# Rnf157 E3 ubiquitin ligase Rnf157, Mus musculus [Q3TEL6]

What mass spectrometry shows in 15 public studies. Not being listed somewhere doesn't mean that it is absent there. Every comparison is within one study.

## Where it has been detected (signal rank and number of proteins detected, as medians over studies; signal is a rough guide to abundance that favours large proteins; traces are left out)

- cultured hippocampal neurons	no. 2900 of 4400 (1 study)
- striatum	no. 3900 of 7800 (3 studies, 3300 to 4700)
- cerebral cortex	no. 4100 of 6600 (1 study)
- brain	no. 4600 of 8000 (2 studies, 4000 to 5300)
- embryonic fibroblasts	no. 4100 of 6400 (1 study)
- retina	no. 4600 of 7500 (2 studies)
- dorsal root ganglion	no. 4900 of 7900 (3 studies, 3300 to 5200)
- prefrontal cortex	no. 4400 of 6400 (1 study)

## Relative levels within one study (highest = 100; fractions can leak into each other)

- fractions of 4T1 cells: small extracellular vesicles 100, motile vesicles 17, large extracellular vesicles 16, blebbisomes 12

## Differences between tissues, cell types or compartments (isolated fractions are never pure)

- MoVes vs small EVs — extracellular vesicles from mouse 4T1 breast cancer cells — 5.3x lower (n=3)